# MGAL_10B032993 – Uncharacterized protein in Mytilus galloprovincialis [A0A8B6FF49]

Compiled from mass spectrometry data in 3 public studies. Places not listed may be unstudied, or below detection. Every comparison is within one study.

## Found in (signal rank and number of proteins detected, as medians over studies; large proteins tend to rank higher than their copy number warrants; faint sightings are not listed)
  oocytes — no. 730 of 2700 (1 study)
  gill — no. 1100 of 3600 (1 study)
  hemocytes — no. 730 of 1100 (1 study)